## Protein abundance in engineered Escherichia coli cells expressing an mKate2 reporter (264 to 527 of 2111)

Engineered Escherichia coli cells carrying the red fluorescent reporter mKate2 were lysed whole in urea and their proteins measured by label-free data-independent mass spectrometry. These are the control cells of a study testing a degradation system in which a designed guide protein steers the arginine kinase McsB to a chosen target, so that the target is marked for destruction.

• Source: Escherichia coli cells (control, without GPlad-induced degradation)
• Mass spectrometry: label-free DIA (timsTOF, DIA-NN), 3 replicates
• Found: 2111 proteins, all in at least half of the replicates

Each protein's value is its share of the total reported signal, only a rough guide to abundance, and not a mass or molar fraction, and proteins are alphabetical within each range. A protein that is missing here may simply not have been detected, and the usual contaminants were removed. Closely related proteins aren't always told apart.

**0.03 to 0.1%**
• accD [C3T1Y2]
• aceA [A0A8T3L9B8]
• ackA [C3T282]
• acpP [C3TDX7]
• apt [E2QH63]
• argS [A0A093DMW5]
• bamA [C3TPJ2]
• bamC [W8SZY2]
• BK292_14385 [A0A1M0PEA5]
• BK292_18740 [A0A0H0RKM8]
• BK292_22405 [A0A1M0XC69]
• carB [A0A0K3ZXK3]
• clpA [C3TGN7]
• cmk [C3TGB7]
• cspG [C3TF92]
• cydA [E2QIA5]
• dacA [C3TJK2]
• dapD [A0A1M0S578]
• dcrB [W8T8A7]
• dctA [C3SNI7]
• ddlB [J7QWX0]
• der [W8T014]
• dsbC [A0A066RGX5]
• dut [W8SRB6]
• eno [C3SX72]
• exbB [C3SUN2]
• fimA [Q9EUA5]
• fimC [Q643N4]
• fruA [A0A093E3V2]
• gatZ [A0A1M0PAR6]
• glcB [A0A1M0UMS9]
• glmM [Q0P6L8]
• glmU_3 [C3SLB7]
• glnS [J7QND8]
• glyA [A0A839B3B6]
• glyQ [C3SN62]
• gnsA [E2QJI7]
• gntK [A0A024KZ26]
• gorA [J7R761]
• guaA [C3T002]
• hchA [A0A0Q3DC86]
• hemX [A0A024L7V3]
• hflC [C3SG27]
• hisS [A0A0C2EEE1]
• hldE [J7R958]
• htrA [J7R0N2]
• ibaG [E2QEM3]
• ibpB [A0A1M0VSU3]
• ihfA [Q14F23]
• ispG [C3SZW7]
• kdsA [C3TCX2]
• kgtP [J7Q8Z2]
• leuS [A0A1M0S2M1]
• lpxD [Q0P6M7]
• maeB [J7QU11]
• mglB [E2QP16]
• minD [Q2LD72]
• mlaD [C3SSC7]
• mnmG [E2QHS9]
• mqo [W8TY78]
• msrC [W8SY64]
• nuoF [A0A037YNA7]
• oppA [C3TCL2]
• panD [C3TQ27]
• pepB [A0A037YCE1]
• pmbA [C3SFA2]
• potA_2 [J7QQ12]
• potD [A0A0H0S3Y1]
• proQ [J7QF11]
• proV [C3SY90]
• purB [C3TDF7]
• pykA [C3T5U7]
• rbfA [C3SSP7]
• rbsD [W8T0K8]
• rdgC [E2QGD8]
• rlmI [A0A093ECG8]
• rluB [W8TAQ1]
• rpe [C3SQA7]
• rraA [C3SIY7]
• rraB [C3SF07]
• rsfS [E2QHJ7]
• sdaC [C3SWY7]
• secD [C3TM78]
• seqA [E2QI74]
• speB [C3SVB7]
• speE [W8SU79]
• tcyP [A0A066QEL0]
• tgt [C3TM87]
• tolB [C3TIH2]
• trmB [J7QVP1]
• trmG/rlmN [E2QPY3]
• truB [C3SSQ2]
• ttcA [J7R423]
• ubiD [J7R864]
• yahK [W8T2B0]
• ybiT [A0A023L1Y1]
• yeeN [E2QNI5]
• yeiP [E2QP37]
• yfbU [E2QPF5]
• yfiO [C3SYV7]
• yhbU_2 [J7R2M1]
• yhgF [A0A037YBY3]
• yicC [J7QIK0]
• yncE [A0A0C2EBR9]
• ywlC [E2QLM6]

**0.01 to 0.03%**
• ACU57_15625 [E2QL31]
• ahr [A0A1M0XG70]
• aroE [A0A066Q1B6]
• astC [A0A0C2B5P6]
• bcp [C3T0B7]
• bglX [W8T7L7]
• BJJ90_11325 [A0A0C2DMG6]
• BK292_02175 [A0A1M0PNJ8]
• BK292_03390 [A0A1M0VSC3]
• BK292_04040 [A0A1M0XMF4]
• BK292_05260 [A0A1M0VG96]
• BK292_08495 [A0A1M0UKX1]
• BK292_13445 [A0A1M1HAH2]
• BK292_13450 [A0A1M0Q3E5]
• BK292_17590 [A0A1L4HLI8]
• BK292_18120 [A0A1M0XEW4]
• BK292_18790 [A0A1M0Z3K2]
• btsT [W8SUT7]
• btuB [J7QJ63]
• cmoA [C3T5M2]
• corA [C3SKB2]
• crl [J7Q663]
• cysB [C3TC57]
• dacC [C3TH97]
• dadA [C3TD52]
• dapB [A0A037YH90]
• dnaN [C3SLM2]
• drrA [J7QX07]
• eda [C3T5W7]
• fabD [J7R3G4]
• fbaB [A0A037Y4V8]
• fbp [E2QL23]
• fdoG_2 [W8SYC3]
• fdx [C3SZR7]
• fdxH [A0AA36SYF6]
• fmt [A0A093D414]
• fnr [C3TBD2]
• folD [A0A066QL36]
• folX [C3T247]
• fre [C3SJZ2]
• fruB [C3T3Q7]
• ftsY [A0A093DZU4]
• fumC [A0A066QE97]
• galK [A0A0C2EDD4]
• gcvT_4 [J7QHA6]
• glnH [C3THM2]
• gloC [J7QPB2]
• gltI [J7QYI0]
• gmk [E2QH03]
• gph [A0A0H0GRF6]
• grpE [A0A0E1IN68]
• grxB [C3TEC2]
• hisJ [C3T217]
• hscA [C3SZR2]
• kdgR [A0A066Q7L1]
• lipB [E2QHJ0]
• lptD [A0A085P6G1]
• lpxT [A0A0F3T8M8]
• lrp [C3TGK7]
• maeA [A0A1M0EEY3]
• malE [C3SHQ8]
• manA [A0A066RKP6]
• mdoG [A0A023KWA9]
• menB [E2QPC8]
• metJ [C3SIU2]
• mnmA [W8SP67]
• moaB [J7QYX7]
• moeZ [J7QZS8]
• mpl [A0A0C2AX24]
• mprA [C3SY57]
• mrcA [A0A066RL07]
• msbA [C3TGA2]
• mscL [C3SR82]
• mukB [J7QZH3]
• murA [A0A0J3YNL4]
• nagE [C3TJ22]
• ndh_3 [J7R003]
• nfsA [J7R2K2]
• nlpD [E2QQJ4]
• nuoA [C3T2B2]
• nuoB [C3T2B7]
• nuoN [E2QPD7]
• ompR [C3SQ27]
• panB [A0A066REG7]
• pcnB [C3TQ02]
• pdxB [J7QFZ6]
• pepQ [A0A0K5G207]
• ppc [E2QIY7]
• ppiB [J7QN08]
• ppsA [C3T7X7]
• prfC [C3SE77]
• prmB [A0A1M1DV85]
• proB [C3TNT2]
• psd [C3SG87]
• pth [C3TD27]
• purU [C3TCQ7]
• putA [A0A0C2EE38]
• pyrE [C3SMB7]
• pyrF [J7QQE3]
• rapA [A0A1M0QDP3]
• rbsA_2 [A0A093D7M5]
• rhlB [E2QHV7]
• rimO [C3THB7]
• rlmB [C3SG02]
• rlmH [C3TJI2]
• rlmJ [J7QIA1]
• rlmKL [A0A1M1E415]
• rluC [J7Q710]
• rne [A0A0H0H799]
• rpsP [C3SYP2]
• rsmA [J7QWS9]
• rstA [A0A0H0RMV2]
• rsuA [C3T3I7]
• sdaA [E2QN16]
• secG [C3SSL7]
• selD [J7QRW5]
• serC [A0A037YAR3]
• srmB [C3SZ18]
• sspB [C3SRZ2]
• sthA [A0A037YJW2]
• surA [C3TR42]
• tatA [E2QI31]
• thiI [J7QXX2]
• tkrA [E2QGR5]
• tolQ [A0A024L576]
• tpx [C3TBH7]
• trkA [C3SR87]
• trmD [C3SYQ2]
• trpD2 [J7QNP7]
• tsx [C3TM62]
• ubiE [C3SK37]
• udk [E2QNT7]
• usg [A0A066T4P2]
• uup [A0A069FCY7]
• uvrY [J7R259]
• uxuA [J7QZH8]
• vacJ [Q8XCN3]
• wrbA [E2QJP6]
• xseB [C3TM07]
• yaeH [C3TPQ2]
• yaiE [C3TMF7]
• ybhC [J7R2A1]
• ybiS [C3THI7]
• ycaC [J7QP32]
• yecJ [E2QNA2]
• yfeX [E2QPR4]
• yffB [C3T0G5]
• ygfB [C3SVP2]
• ygfZ [A0A0E1ISG7]
• yggE [C3SVI3]
• ygiF [A0A0D8WDF2]
• ygiN [C3SUE7]
• ygiW [C3SUG2]
• yibN [C3UV71]
• yigI [A0A0J3Y6V2]
• yniC [C3T7L2]
• yqhD [A0A066QAC7]
• yqiC [A0A061KT32]
• zapA [C3SVN7]